Title: Proteins in decellularized matrix deposited by human iPSC-derived cardiac fibroblasts under bFGF (rows 1–478 of 5737)

Cardiac fibroblasts were differentiated from human induced pluripotent stem cells and cultured to confluence for a week in fibroblast medium with 2% fetal bovine serum and basic fibroblast growth factor (bFGF), which keeps them from turning into myofibroblasts. The cells were then stripped away with a brief detergent and ammonia treatment followed by DNase. The remaining extracellular matrix on the dish was scraped off and analysed.

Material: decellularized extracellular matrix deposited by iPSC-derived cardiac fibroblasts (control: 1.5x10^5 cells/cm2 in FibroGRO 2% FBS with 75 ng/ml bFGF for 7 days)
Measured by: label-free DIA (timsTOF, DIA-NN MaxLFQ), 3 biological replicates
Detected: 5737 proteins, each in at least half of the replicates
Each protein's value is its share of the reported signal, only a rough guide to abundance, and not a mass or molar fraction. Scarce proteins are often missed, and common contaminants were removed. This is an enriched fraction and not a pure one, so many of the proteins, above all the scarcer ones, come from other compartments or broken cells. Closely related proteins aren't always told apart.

gene,amount (%)
FN1,1.4
VIM,1.1
H4C1,1.1
TGFBI,1.1
MYH9,0.94
ACTB/ACTG1,0.86
COL6A3,0.84
H2BC11/H2BC4,0.81
COL6A1,0.78
TGM2,0.78
RPS18,0.75
SERPINH1,0.72
ANXA2,0.68
COL6A2,0.66
RPS7,0.64
THBS1,0.63
PPIB,0.62
MYL6,0.61
RPS16,0.6
NT5E,0.58
MYL12B/MYL12A,0.58
RPS10,0.56
RPS19,0.54
H2AC21,0.53
RPS13,0.52
H1-4/H1-3/H1-2,0.52
MDH2,0.51
MYH10,0.5
SERPINE1,0.5
RPL38,0.49
MVP,0.49
FLNA,0.49
LMNA,0.49
RPS14,0.48
RPL9,0.47
EEF1A1/EEF1A1P5,0.46
H3-7,0.46
TUBA1C,0.45
COL4A2,0.45
HTRA1,0.42
GAPDH,0.42
H2AC4/H2AC20/H2AC18/…,0.42
SLC25A5/SLC25A4/SLC25A6,0.41
BGN,0.41
RPL4,0.41
TUBA4A/TUBA1C,0.39
RPL30,0.39
RPL7,0.37
PLEC,0.37
MYADM,0.36
RPL31,0.35
RPS28,0.35
CSE1L,0.35
MYL9,0.34
AHNAK,0.33
RPS27A/UBA52,0.33
CCN1,0.33
GDF15,0.32
RPL13,0.32
TNC,0.32
RPL14,0.3
COL18A1,0.3
POTEJ/ACTB/ACTG1/…,0.3
COL1A1,0.3
RPS3,0.29
EMILIN1,0.29
RPS24,0.29
RPS4X,0.28
PKM,0.28
HNRNPA1,0.28
C10orf67,0.28
RPS23,0.28
RPL18,0.28
WNT5A,0.27
ALDOA,0.27
H2BC4,0.27
HSPG2,0.27
HMGA2,0.26
RPL11,0.25
RPS6,0.25
SFRP1,0.24
PHB1,0.24
COL12A1,0.24
ATP5F1A,0.24
RPL23,0.24
CALD1,0.23
H1-5,0.23
RPL10A,0.23
HNRNPA2B1,0.23
LGALS1,0.22
RPS17,0.22
NIBAN2,0.22
RPL22,0.21
RPS20,0.21
TUBB,0.21
KRT8,0.21
LOXL2,0.21
RPS8,0.21
RPS29,0.21
TLN1,0.2
RPL7A,0.19
HNRNPC,0.19
RPL6,0.19
EPPK1/PLEC,0.19
ATP5F1B,0.19
CKAP4,0.19
PHB2,0.19
RPS15,0.19
DBN1,0.18
COL8A1,0.18
VDAC1,0.18
CLTC,0.18
FAU,0.18
RPS4Y1/RPS4X,0.17
VDAC3,0.17
TPM1,0.17
RPL36,0.17
RPS2,0.17
HMGA1,0.17
KRT18,0.17
FBL,0.17
RPLP2,0.16
SLC25A6,0.16
FBN1,0.16
HNRNPK,0.16
COL1A2,0.16
IMMT,0.16
RPS5,0.15
EEF2,0.15
IGF2,0.15
LTBP1,0.15
MAP4,0.15
NPM1,0.15
VDAC2,0.14
RPS3A,0.14
RPL12,0.14
SRRM1,0.14
SLC25A3,0.14
RPL29,0.14
CSRP1,0.13
HNRNPM,0.13
LMNB1,0.13
RPL18A,0.13
GNAI2,0.13
CAVIN1,0.13
ARPC4,0.12
IDH1,0.12
RPL15,0.12
RPL35,0.12
RPL17,0.12
SERBP1,0.12
RAC1,0.12
MYO5A,0.12
HNRNPU,0.12
RAN,0.12
RPL23A,0.12
SEPTIN9,0.11
RPS15A,0.11
HSPA8,0.11
CD44,0.11
HADHB,0.11
CAPZB,0.11
FBLN1,0.11
RPL3,0.11
EEF1G,0.11
MYH14,0.11
RBMX/RBMXL1,0.11
LGALS3,0.11
LDHA,0.11
SPTAN1,0.11
SEPTIN7,0.11
TFPI2,0.1
ALYREF,0.1
SEPTIN2,0.1
RPS11,0.1
LRRC17,0.1
LRRC59,0.1
THSD4,0.1
IGFBP7,0.1
SPTBN1,0.1
RPS9,0.1
RPN1,0.1
MACROH2A1,0.1
TPM4,0.1
RPL32,0.1
HADHA,0.1
RPLP0,0.099
ADAMTSL1,0.098
SEPTIN6/SEPTIN11,0.097
CAPZA1,0.097
SEPTIN11,0.097
PRSS23,0.097
SURF4,0.096
PPIA,0.096
EEF1D,0.096
NEXN,0.096
SNRPD3,0.096
LMNB2,0.095
BANF1,0.095
ILF3,0.094
SFPQ,0.094
NONO,0.094
RPL27A,0.093
SNRPB,0.093
GREM1,0.093
RPL24,0.093
SRP14,0.092
CFL1,0.091
DYNC1H1,0.091
RPL13A,0.09
RPL19,0.09
PDIA3,0.089
RPL8,0.087
LMO7,0.086
CCDC80,0.086
ANXA1,0.085
RPL37A,0.085
ACTN1,0.084
HNRNPA3,0.082
DDX6,0.082
DDX21,0.082
ATP6V0D1,0.082
TMED10,0.082
TPM2,0.081
FLOT1,0.081
RPL27,0.08
COL5A1,0.08
CORO1C,0.08
HM13,0.079
SNU13,0.078
IGFBP5,0.078
ACTG2/ACTA1,0.077
PRDX1,0.077
MGST3,0.077
DDOST,0.077
MDK,0.077
LTBP2,0.076
SRP9,0.076
SND1,0.076
RPL21,0.075
RPS27,0.075
TRAP1,0.074
CS,0.073
PRDX6,0.073
CCT3,0.073
GSN,0.073
EIF4A3,0.073
ATP5MF,0.073
CCT8,0.073
WNT5B,0.073
RPS27L,0.071
RSL1D1,0.071
FGF2,0.071
ATP2A2,0.071
EWSR1,0.071
ARF4,0.07
RPL39/RPL39P5,0.07
TPM3,0.069
LIMA1,0.069
LASP1,0.069
HSPE1,0.069
IQGAP1,0.068
SEC22B,0.067
IKBIP,0.067
RRBP1,0.067
SNRPE,0.067
SHMT2,0.067
RPS25,0.066
PDLIM7,0.066
EEF1B2,0.066
PCBP2,0.066
FLNB,0.066
ANXA6,0.065
ATP5PO,0.065
RAI14,0.065
SRPX,0.065
GOT2,0.064
MTCH2,0.064
S100A11,0.064
TCP1,0.064
AFM,0.063
NDUFV2,0.063
YWHAE,0.063
MPRIP,0.063
PALLD,0.063
VCAN,0.063
DHX9,0.063
RUVBL1,0.062
ARF5,0.062
PXDN,0.062
RPL36A/RPL36AL,0.062
SSR4,0.061
NNMT,0.061
COX4I1,0.06
TMEM43,0.059
RACK1,0.059
RPN2,0.059
RSU1,0.059
CHCHD3,0.058
CCT6A,0.058
TOP2B,0.058
EIF4A1,0.058
ACTN4,0.058
HMGB1,0.057
ERLIN2,0.057
NUP93,0.057
PPP1CC/PPP1CA/PPP1CB,0.057
RPS12,0.056
LRG1,0.056
FLOT2,0.056
SLC2A1,0.056
PRPF19,0.055
RAP1B/RAP1A,0.055
RPS26,0.055
DAD1,0.055
ARPC2,0.055
ACTA1,0.055
SLC25A1,0.054
CCT2,0.054
GNG12,0.054
U2AF2,0.053
DDX1,0.053
DDX39A/DDX39B,0.053
PGK1,0.053
TIMP3,0.053
SERPINF1,0.053
MYO1B,0.053
CAV1,0.052
FLII,0.052
TUBB4A/TUBB4B,0.052
HSPA5,0.052
VAPA,0.052
SAMM50,0.052
HMGN1,0.052
TMEM109,0.052
BST1,0.051
MRPL34,0.051
SSR1,0.051
ATP5F1C,0.051
C4A,0.051
RPL28,0.05
CCT5,0.049
CCT4,0.049
HEATR6,0.049
ACTBL2,0.049
ASPH,0.049
SPCS2,0.048
ILK,0.048
ILF2,0.048
MYO1C,0.048
ACTR3,0.048
DDX3X/DDX3Y,0.048
NDUFS3,0.048
ANGPTL4,0.048
NID2,0.048
APOE,0.048
NOP56,0.047
GNB1/GNB2/GNB4,0.047
HSPD1,0.047
RPL26/RPL26L1,0.047
NCBP3,0.047
A1BG,0.047
SEC23A,0.047
PABPC1,0.047
PDLIM4,0.047
MT-CO2,0.047
TMPO,0.046
CNN3,0.046
S100A6,0.046
PHGDH,0.046
DLAT,0.046
RPL10,0.046
MYOF,0.046
MXRA5,0.045
TUFM,0.045
NOP58,0.045
YWHAQ,0.045
XRCC5,0.045
RPF2,0.045
CYB5R3,0.045
CAP1,0.045
HTRA3,0.045
CD59,0.045
LIMS1,0.044
COPA,0.044
COLGALT1,0.044
SF3B1,0.044
SCN5A,0.044
DDX5,0.044
NDUFA4,0.044
STOML2,0.044
TFPI,0.044
POSTN,0.044
YWHAZ,0.044
YBX1,0.043
MAP1B,0.043
TOMM40,0.043
ENY2,0.042
ENO1,0.042
VIRMA,0.042
API5,0.042
CCDC71,0.042
XRCC6,0.042
ARPC3,0.042
FLNC,0.042
NES,0.041
EIF4G1,0.041
SCUBE3,0.041
FKBP3,0.041
HP1BP3,0.04
LAMC1,0.04
APEX1,0.04
ARL6IP5,0.04
RCC1,0.04
KLC1,0.039
NNT,0.039
DARS1,0.039
NOP2,0.039
MMP14,0.039
PDLIM5,0.039
RPL5,0.038
S100A10,0.038
PSMC3,0.038
TXN,0.038
HDLBP,0.038
EDIL3,0.038
ATP5PD,0.038
FASN,0.037
MOGS,0.037
EMD,0.037
PTX3,0.037
BCR,0.037
NRAS/KRAS,0.037
SAP18,0.037
STT3A,0.037
PPP3CB/PPP3CC/PPP3CA,0.037
ATP5MG,0.037
SVIL,0.037
CHCHD1,0.037
COL15A1,0.036
EFEMP2,0.036
TKT,0.036
CNN2,0.036
SF3B3,0.036
CXCL12,0.036
RTRAF,0.036
TCIRG1,0.036
ANXA5,0.036
HNRNPR,0.036
RPL35A,0.036
SRPX2,0.036
ITGB1,0.036
DDX17,0.035
PFN1,0.035
DNAJB4,0.035
DYNC1LI2,0.035
PSMC5,0.035
TOP1,0.035
HSP90AB1,0.035
KIF5C/KIF5B,0.035
RTN4,0.035
EIF5A,0.035
RAB10,0.034
MACROH2A2,0.034
IARS1,0.034
COL5A2,0.034
TGFB2,0.034
TBL3,0.034
IFI16,0.034
SNRPGP15/SNRPG,0.034
MARS1,0.034
ACLY,0.034
AP2A1,0.034
HSPB1,0.033
ACTL6A,0.033
PLOD1,0.033
VASP,0.033
PTBP1,0.033

Fibronectin, TGFBI, collagen VI chains, transglutaminase 2, biglycan and the collagen chaperone SERPINH1 rank high, as expected for a fibroblast-made matrix. Histones, ribosomal proteins, vimentin and non-muscle myosins are also abundant, so this preparation still carries substantial cell-derived residue after decellularization and is not pure matrix.